Gallus gallus Beta-lactamase-like protein 2 (LACTB2)

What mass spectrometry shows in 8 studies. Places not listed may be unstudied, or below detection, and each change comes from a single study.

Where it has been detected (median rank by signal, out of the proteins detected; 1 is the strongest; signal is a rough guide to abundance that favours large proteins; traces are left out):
  liver  #1300 of 5300 (1 study)
  brain  #1800 of 6300 (1 study)
  midbrain  #2300 of 5800 (1 study)
  DT40 cells  #3000 of 5100 (2 studies, 2900 to 3100)
  bursa of Fabricius (Gallus gallus with Reticuloendotheliosis virus)  #3500 of 5600 (1 study)

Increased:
  day 15 vs day 1 of chondrogenic culture — chondrogenic micromass cultures from chicken embryonic limb bud chondroprogenitor cells — 1.9× (n=3)
  day 6 vs day 1 of chondrogenic culture — chondrogenic micromass cultures from chicken embryonic limb bud chondroprogenitor cells — 1.7× (n=3)

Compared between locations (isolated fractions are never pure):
  migrasomes (collagen) vs cell body — Gallus gallus embryo cells — 1.5× lower (n=3)